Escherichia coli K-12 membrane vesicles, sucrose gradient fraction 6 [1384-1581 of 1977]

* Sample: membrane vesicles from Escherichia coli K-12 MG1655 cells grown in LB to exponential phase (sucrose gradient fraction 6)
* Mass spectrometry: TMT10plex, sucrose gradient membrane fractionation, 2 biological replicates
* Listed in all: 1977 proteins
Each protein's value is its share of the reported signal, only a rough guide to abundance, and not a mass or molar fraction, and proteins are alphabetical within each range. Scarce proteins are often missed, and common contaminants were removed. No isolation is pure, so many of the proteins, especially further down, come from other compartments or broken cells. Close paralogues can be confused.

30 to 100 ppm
p-hydroxybenzoic acid efflux pump subunit AaeB (aaeB): annotated in: cell inner membrane; Leucyl/phenylalanyl-tRNA--protein transferase (aat): annotated in: cytoplasm; Putative regulator AbrB (abrB): annotated in: cell inner membrane; Isocitrate dehydrogenase kinase/phosphatase (aceK): annotated in: cytoplasm; Arginine/agmatine antiporter (adiC): annotated in: cell inner membrane; L-alanine exporter AlaE (alaE): annotated in: cell inner membrane; N-acetylmuramoyl-L-alanine amidase AmiB (amiB): annotated in: periplasm; N-acetylmuramoyl-L-alanine amidase AmiC (amiC): annotated in: periplasm; L-asparaginase 1 (ansA): annotated in: cytoplasm; Cytochrome bd-II ubiquinol oxidase subunit 1 (appC): annotated in: cell inner membrane; HTH-type transcriptional regulator AppY (appY); Acetylglutamate kinase (argB): annotated in: cytoplasm; Arginine exporter protein ArgO (argO): annotated in: cell inner membrane; HTH-type transcriptional regulator ArgP (argP); Phospho-2-dehydro-3-deoxyheptonate aldolase, Tyr-sensitive (aroF).
Regulatory protein AsnC (asnC); Regulatory protein AtoC (atoC): annotated in: cytoplasm; Transcriptional regulatory protein BasR (basR): annotated in: cytoplasm; Peroxiredoxin Bcp (bcp); Cyclic-di-GMP-binding biofilm dispersal mediator protein (bdcA); Lipoprotein BsmA (bsmA): annotated in: cell membrane; Vitamin B12-binding protein (btuF): annotated in: periplasm; Carbamoyl phosphate synthase small chain (carA); Carbohydrate diacid regulator (cdaR); Magnesium and cobalt efflux protein CorC (corC); Curli production assembly/transport component CsgG (csgG): annotated in: cell membrane; Cold shock-like protein CspC (cspC): annotated in: cytoplasm; Cold shock-like protein CspE (cspE): annotated in: cytoplasm; Dual-action ribosomal maturation protein DarP (darP): annotated in: cytoplasm; ATP-dependent RNA helicase DbpA (dbpA): annotated in: cytoplasm.
dCTP deaminase (dcd); Diguanylate cyclase DgcP (dgcP); RNA polymerase-binding transcription factor DksA (dksA): annotated in: cytoplasm; Replicative helicase loader DnaC (dnaC); DNA polymerase III subunit epsilon (dnaQ); Iron uptake system component EfeO (efeO): annotated in: periplasm; Probable GTP-binding protein EngB (engB); Enterobactin exporter EntS (entS): annotated in: cell inner membrane; Ethanolamine ammonia-lyase large subunit (eutB): annotated in: bacterial microcompartment; DNA-binding transcriptional activator EvgA (evgA): annotated in: cytoplasm; Fructose-bisphosphate aldolase class 1 (fbaB): annotated in: cytoplasm; Protein FdhE (fdhE): annotated in: cytoplasm; Fe(3+) dicitrate transport system permease protein FecC (fecC): annotated in: cell inner membrane; Type 1 fimbriae regulatory protein FimB (fimB); DNA-binding protein Fis (fis): annotated in: cytoplasm and nucleoid.
Flagellar P-ring protein (flgI): annotated in: periplasm and bacterial flagellum basal body; Bifunctional protein FolD (folD); Dihydropteroate synthase (folP); Fumarase D (fumD); UDP-glucose 4-epimerase (galE); Galactokinase (galK): annotated in: cytoplasm; Glycine cleavage system transcriptional activator (gcvA): annotated in: cytoplasm; Glucose-1-phosphate adenylyltransferase (glgC); Glucokinase (glk): annotated in: cytoplasm; Glutamate/aspartate import permease protein GltK (gltK): annotated in: cell inner membrane; Phosphoheptose isomerase (gmhA): annotated in: cytoplasm; Autonomous glycyl radical cofactor (grcA); Glutaredoxin 2 (grxB); Glutamate--cysteine ligase (gshA); Probable 3-phenylpropionic acid transporter (hcaT): annotated in: cell inner membrane.
HTH-type transcriptional regulator HdfR (hdfR); Histidine biosynthesis bifunctional protein HisIE (hisI): annotated in: cytoplasm; HTH-type transcriptional regulator IscR (iscR); Iron-sulfur cluster assembly scaffold protein IscU (iscU); 2-dehydro-3-deoxy-D-gluconate 5-dehydrogenase (kduD); Lipopolysaccharide assembly protein A (lapA): annotated in: cell inner membrane; Uncharacterized tRNA/rRNA methyltransferase LasT (lasT); Lipophilic envelope-spanning tunnel protein A (letA): annotated in: cell inner membrane; 2-isopropylmalate synthase (leuA): annotated in: cytoplasm; Autoinducer 2 import ATP-binding protein LsrA (lsrA): annotated in: cell inner membrane; Autoinducer 2 import system permease protein LsrD (lsrD): annotated in: cell inner membrane; Lysine-sensitive aspartokinase 3 (lysC); UPF0056 inner membrane protein MarC (marC): annotated in: cell inner membrane; Multidrug transporter MdfA (mdfA): annotated in: cell inner membrane; Peptidoglycan L,D-endopeptidase MepK (mepK).
D-galactose/methyl-galactoside binding periplasmic protein MglB (mglB): annotated in: periplasm; Molybdopterin molybdenumtransferase (moeA); Molybdopterin-synthase adenylyltransferase (moeB); G/U mismatch-specific DNA glycosylase (mug): annotated in: cytoplasm; UDP-N-acetylmuramoylalanine--D-glutamate ligase (murD): annotated in: cytoplasm; N-acetylmuramic acid 6-phosphate etherase (murQ); Formamidopyrimidine-DNA glycosylase (mutM); NH(3)-dependent NAD(+) synthetase (nadE); Putative N-acetylmannosamine-6-phosphate 2-epimerase (nanE); N-acetylmannosamine kinase (nanK); Respiratory nitrate reductase 2 beta chain (narY): annotated in: cell membrane; Nickel import ATP-binding protein NikE (nikE): annotated in: cell inner membrane; Transcriptional repressor PaaX (paaX); 3-methyl-2-oxobutanoate hydroxymethyltransferase (panB): annotated in: cytoplasm; 2-dehydropantoate 2-reductase (panE): annotated in: cytoplasm.
Peptidyl-lysine N-acetyltransferase PatZ (patZ); Xaa-Pro dipeptidase (pepQ); Phosphatidylglycerophosphatase B (pgpB): annotated in: cell inner membrane and cell outer membrane; Inorganic pyrophosphatase (ppa): annotated in: cytoplasm; Gamma-glutamyl phosphate reductase (proA): annotated in: cytoplasm; Glycine betaine/proline betaine transport system permease protein ProW (proW): annotated in: cell inner membrane; Phosphate transport system permease protein PstC (pstC): annotated in: cell inner membrane; Pseudouridine-5'-phosphate glycosidase (psuG); Phosphocarrier protein HPr (ptsH): annotated in: cytoplasm; Bifunctional purine biosynthesis protein PurH (purH); Phosphoribosylglycinamide formyltransferase (purN); 7-cyano-7-deazaguanine synthase (queC); 7-carboxy-7-deazaguanine synthase (queE); RecBCD enzyme subunit RecC (recC); Putative O-antigen transporter (rfbX): annotated in: cell inner membrane.
6,7-dimethyl-8-ribityllumazine synthase (ribE); Ribosome maturation factor RimP (rimP): annotated in: cytoplasm; Ribonuclease I (rna): annotated in: periplasm and cytoplasm; Ribonuclease HII (rnhB): annotated in: cytoplasm; Ribose-5-phosphate isomerase A (rpiA); Ribosomal silencing factor RsfS (rsfS): annotated in: cytoplasm; Small ribosomal subunit biogenesis GTPase RsgA (rsgA): annotated in: cytoplasm; Ribosomal RNA small subunit methyltransferase C (rsmC): annotated in: cytoplasm; Ribosomal RNA small subunit methyltransferase I (rsmI): annotated in: cytoplasm; Regulator of RpoS (rssB); Ribosomal small subunit pseudouridine synthase A (rsuA); Ion-translocating oxidoreductase complex subunit A (rsxA): annotated in: cell inner membrane; Ion-translocating oxidoreductase complex subunit D (rsxD): annotated in: cell inner membrane; Crossover junction endodeoxyribonuclease RuvC (ruvC): annotated in: cytoplasm; Exodeoxyribonuclease I (sbcB).
Protein-export protein SecB (secB): annotated in: cytoplasm; Superinfection exclusion protein B (sieB): annotated in: cell inner membrane; FKBP-type peptidyl-prolyl cis-trans isomerase SlyD (slyD): annotated in: cytoplasm; Superoxide dismutase [Fe] (sodB); Agmatinase (speB); S-adenosylmethionine decarboxylase proenzyme (speD); Periplasmic chaperone Spy (spy): annotated in: periplasm; 3-mercaptopyruvate sulfurtransferase (sseA): annotated in: cytoplasm; Stringent starvation protein A (sspA); Queuine tRNA-ribosyltransferase (tgt); Homoserine kinase (thrB): annotated in: cytoplasm; Sensor protein TorS (torS): annotated in: cell inner membrane; Triosephosphate isomerase (tpiA): annotated in: cytoplasm; Thiol peroxidase (tpx): annotated in: periplasm and cytoplasm; tRNA/tmRNA (uracil-C(5))-methyltransferase (trmA).
tRNA (guanine-N(1)-)-methyltransferase (trmD): annotated in: cytoplasm; Chorismate pyruvate-lyase (ubiC): annotated in: cytoplasm; 2-octaprenylphenol hydroxylase (ubiI): annotated in: cytoplasm; Ubiquinone biosynthesis accessory factor UbiT (ubiT); Signal transduction histidine-protein kinase/phosphatase UhpB (uhpB): annotated in: cell inner membrane; Protein UshA (ushA): annotated in: periplasm; Universal stress protein D (uspD): annotated in: cytoplasm; Uxu operon transcriptional regulator (uxuR); Lipopolysaccharide 1,6-galactosyltransferase (waaB); UDP-N-acetylglucosamine 2-epimerase (wecB): annotated in: cytoplasm; dTDP-4-amino-4,6-dideoxygalactose transaminase (wecE); Uncharacterized protein YadE (yadE); Uncharacterized protein YaeQ (yaeQ); Uncharacterized protein YafS (yafS); Nucleotide-binding protein YajQ (yajQ).
Uncharacterized protein YbfA (ybfA); GTP cyclohydrolase 1 type 2 homolog (ybgI); Uncharacterized protein YbhP (ybhP); Probable dehydratase YbiW (ybiW); UPF0702 transmembrane protein YcaP (ycaP): annotated in: cell membrane; Probable L,D-transpeptidase YcbB (ycbB): annotated in: membrane; Protein YcgL (ycgL); Uncharacterized protein YciH (yciH); Uncharacterized HTH-type transcriptional regulator YdcI (ydcI); Inner membrane protein YdgK (ydgK): annotated in: cell inner membrane; Oxidoreductase YdhF (ydhF); Protein YdhQ (ydhQ); Putative transport protein YdiK (ydiK): annotated in: cell inner membrane; UPF0229 protein YeaH (yeaH); Uncharacterized transporter YebQ (yebQ): annotated in: cell inner membrane.
Inner membrane protein YebZ (yebZ): annotated in: cell inner membrane; Uncharacterized chaperone protein YegD (yegD); Uncharacterized protein YeiB (yeiB): annotated in: cell membrane; Uncharacterized HTH-type transcriptional regulator YeiE (yeiE); 5'-deoxynucleotidase YfbR (yfbR): annotated in: cytoplasm; Putative symporter YfeH (yfeH); tRNA-modifying protein YgfZ (ygfZ): annotated in: cytoplasm; Uncharacterized protein YggN (yggN); Pyridoxal phosphate homeostasis protein (yggS); Inner membrane protein YghB (yghB): annotated in: cell inner membrane; Putative transferase YhbX (yhbX): annotated in: cell inner membrane; Inner membrane transport permease YhhJ (yhhJ): annotated in: cell inner membrane; Quercetin 2,3-dioxygenase (yhhW); Putative magnesium transporter YhiD (yhiD): annotated in: cell inner membrane; Uncharacterized protein YibL (yibL): annotated in: cytoplasm.
Uncharacterized protein YjaG (yjaG); Uncharacterized transcriptional regulator YjhU (yjhU); Uncharacterized protein YjiK (yjiK): annotated in: cell membrane; Toxin YjjJ (yjjJ); Uncharacterized protein YkgE (ykgE); Uncharacterized protein YkgH (ykgH): annotated in: cell membrane; UPF0757 protein YmgG (ymgG); Protein YmiA (ymiA): annotated in: cell inner membrane; Putative dimethyl sulfoxide reductase chain YnfE (ynfE): annotated in: cell membrane; Inner membrane transport protein YnfM (ynfM): annotated in: cell inner membrane; Transcriptional regulatory protein YpdB (ypdB): annotated in: cytoplasm; Inner membrane protein YpjD (ypjD): annotated in: cell inner membrane; Uncharacterized protein YqeB (yqeB); Probable acetyl-CoA acetyltransferase (yqeF): annotated in: cytoplasm; Uncharacterized protein YqeJ (yqeJ): annotated in: membrane.
UPF0301 protein YqgE (yqgE); Transcriptional regulator YqjI (yqjI); Uncharacterized protein YtfK (ytfK).